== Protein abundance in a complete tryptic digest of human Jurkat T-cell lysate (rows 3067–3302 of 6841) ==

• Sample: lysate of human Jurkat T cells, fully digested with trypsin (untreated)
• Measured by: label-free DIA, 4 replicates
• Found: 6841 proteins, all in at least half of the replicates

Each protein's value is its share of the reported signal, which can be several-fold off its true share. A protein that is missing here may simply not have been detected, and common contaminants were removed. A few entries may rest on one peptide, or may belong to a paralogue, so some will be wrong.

PTBP3: 25 ppm; SYF2: 25 ppm; HDAC4: 25 ppm; SACM1L: 25 ppm; BOLA1: 25 ppm; SAC3D1: 25 ppm; FAM98C: 25 ppm; RP2: 25 ppm; CHMP2B: 25 ppm; RASA1: 25 ppm.
HLA-B: 25 ppm; POGLUT2: 25 ppm; RWDD1: 25 ppm; XPO4: 25 ppm; PPIP5K2: 25 ppm; EIF2AK2: 25 ppm; NAA20: 25 ppm; NUP37: 25 ppm; UTP20: 25 ppm; SLC25A1: 25 ppm.
ATG7: 25 ppm; MRPS17: 25 ppm; SMARCAL1: 25 ppm; PELI2: 24 ppm; MRGBP: 24 ppm; NANP: 24 ppm; SOD2: 24 ppm; PRKCH: 24 ppm; GPR155: 24 ppm; OSBPL11: 24 ppm.
GTF3C2: 24 ppm; GLA: 24 ppm; ANKRD28: 24 ppm; HELLS: 24 ppm; CREB1: 24 ppm; HECTD1: 24 ppm; EXOC4: 24 ppm; SEC61B: 24 ppm; PPT2: 24 ppm; ACTMAP: 24 ppm.
CHAC2: 24 ppm; MED14: 24 ppm; AHNAK2: 24 ppm; TRMT2A: 24 ppm; NUFIP2: 24 ppm; RAPGEF6: 24 ppm; SEC24D: 24 ppm; PPP1R10: 24 ppm; MECR: 24 ppm; P2RY8: 24 ppm.
DOCK10: 24 ppm; IER3IP1: 24 ppm; PSME4: 24 ppm; SNX17: 24 ppm; ARAP1: 24 ppm; COMMD3: 24 ppm; CDK13: 24 ppm; MTMR6: 24 ppm; AK9: 24 ppm; TOMM22: 24 ppm.
CRYL1: 24 ppm; DECR1: 24 ppm; NSMCE1: 24 ppm; CCND3: 24 ppm; CLPB: 24 ppm; SAMM50: 24 ppm; SP100: 24 ppm; TRIM21: 24 ppm; IPO8: 24 ppm; HIP1R: 24 ppm.
UBAP2: 24 ppm; TERF2: 24 ppm; MMTAG2: 24 ppm; PPFIA3: 24 ppm; TAB1: 24 ppm; MT-CYB: 24 ppm; ANKRD44: 24 ppm; COG6: 24 ppm; CLASP1: 24 ppm; TBC1D22A: 24 ppm.
CHMP3: 24 ppm; RPS6KB1: 24 ppm; UBXN6: 24 ppm; RAB24: 24 ppm; MRPS11: 24 ppm; RIOK1: 24 ppm; APOO: 24 ppm; MAGED2: 24 ppm; MAP1LC3B2/MAP1LC3B: 24 ppm; CAMK1D: 23 ppm.
PRKACA: 23 ppm; GPN1: 23 ppm; C1orf52: 23 ppm; MED22: 23 ppm; ATM: 23 ppm; ATG12: 23 ppm; POP7: 23 ppm; TRAC: 23 ppm; ARAF: 23 ppm; BRD8: 23 ppm.
ERCC4: 23 ppm; NUP98: 23 ppm; LCMT2: 23 ppm; TLE5: 23 ppm; SORT1: 23 ppm; SQOR: 23 ppm; HAUS4: 23 ppm; ANO6: 23 ppm; RMC1: 23 ppm; LSS: 23 ppm.
NAGA: 23 ppm; TBC1D4: 23 ppm; PRKCD: 23 ppm; MPC1: 23 ppm; DMXL2: 23 ppm; FAM98A: 23 ppm; BLOC1S5: 23 ppm; RDH13: 23 ppm; COX15: 23 ppm; PLEKHF2: 23 ppm.
RAD1: 23 ppm; DMAP1: 23 ppm; RAB8A: 23 ppm; PRKCI: 23 ppm; PSMC3IP: 23 ppm; PNO1: 23 ppm; PACC1: 23 ppm; WDR4: 23 ppm; ERCC3: 23 ppm; CHCHD3: 23 ppm.
CCDC25: 23 ppm; CYC1: 23 ppm; SCAI: 23 ppm; ORC3: 23 ppm; INTS5: 23 ppm; TDP1: 23 ppm; FLOT2: 23 ppm; MAPT: 23 ppm; RALBP1: 23 ppm; CHMP7: 23 ppm.
LENG1: 23 ppm; TTC39C: 23 ppm; RAF1: 23 ppm; TRAPPC13: 23 ppm; TRMT1: 23 ppm; IVNS1ABP: 23 ppm; BAZ1B: 23 ppm; TRIM56: 23 ppm; ARMC1: 23 ppm; VPS26C: 23 ppm.
BIN2: 23 ppm; WDR54: 22 ppm; PPP1R2: 22 ppm; RAP1A: 22 ppm; INTS8: 22 ppm; UBAC1: 22 ppm; CEP170: 22 ppm; STRN3: 22 ppm; FDFT1: 22 ppm; ATR: 22 ppm.
ARMC8: 22 ppm; TRIP12: 22 ppm; ABCD3: 22 ppm; MED17: 22 ppm; EPB41L3: 22 ppm; RPL39/RPL39P5: 22 ppm; FYN: 22 ppm; DDX55: 22 ppm; MTFR2: 22 ppm; DSN1: 22 ppm.
ATP13A2: 22 ppm; CD2: 22 ppm; NME7: 22 ppm; NUP160: 22 ppm; SLC38A1: 22 ppm; WDFY1: 22 ppm; SEC61A1: 22 ppm; AGAP2: 22 ppm; DTNBP1: 22 ppm; RCOR3: 22 ppm.
PHF3: 22 ppm; NCOR1: 22 ppm; ACSL3: 22 ppm; RALGAPA1: 22 ppm; RPAP1: 22 ppm; TBP: 22 ppm; ERGIC1: 22 ppm; STT3A: 22 ppm; ATG16L1: 22 ppm; PEX19: 22 ppm.
POLR2L: 22 ppm; TARBP1: 22 ppm; MRPS21: 22 ppm; STUB1: 22 ppm; H6PD: 22 ppm; POLR1E: 22 ppm; DENND10: 22 ppm; KIF15: 22 ppm; ARHGAP27: 22 ppm; MRPS18B: 22 ppm.
IPO13: 22 ppm; STK3: 22 ppm; RNF123: 22 ppm; TRPT1: 22 ppm; CD28: 22 ppm; MAP1B: 22 ppm; TACO1: 22 ppm; LRWD1: 22 ppm; RNASET2: 22 ppm; NOL9: 22 ppm.
ATPAF2: 22 ppm; ELOVL5: 22 ppm; DPH5: 22 ppm; LMNB2: 22 ppm; ANKMY2: 22 ppm; POLE: 22 ppm; CIP2A: 22 ppm; CHTOP: 22 ppm; VAMP3: 22 ppm; NUP85: 22 ppm.
PMF1: 22 ppm; VKORC1: 22 ppm; MAP7D1: 22 ppm; GMIP: 22 ppm; MYADM: 22 ppm; MED18: 21 ppm; QPRT: 21 ppm; MSH2: 21 ppm; KTI12: 21 ppm; MRPL35: 21 ppm.
TBK1: 21 ppm; TSC22D4: 21 ppm; VLDLR: 21 ppm; CEP55: 21 ppm; MRPL23: 21 ppm; IFIT5: 21 ppm.